**DG 39:4**

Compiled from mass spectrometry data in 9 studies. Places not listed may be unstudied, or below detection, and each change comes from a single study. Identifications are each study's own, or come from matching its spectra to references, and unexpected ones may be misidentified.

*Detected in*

- liver (Mus musculus) — 2 studies
- sciatic nerve (Mus musculus) — 1 study
- epididymal adipose tissue (Mus musculus) — 1 study
- cerebral cortex (Mus musculus) — 1 study
- cecum (Mus musculus with Bacteroides thetaiotaomicron) — 1 study
- kidney (Mus musculus) — 1 study
- inguinal adipose tissue (Mus musculus) — 1 study
- perigonadal adipose tissue (Mus musculus) — 1 study
- supraspinatus muscle (Rattus norvegicus) — 1 study
- distal colon (Rattus norvegicus) — 1 study

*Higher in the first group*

- aged (112 weeks) vs young (8 weeks) [cerebral cortex of male C57BL/6J mice]: 1.5-fold (n=5)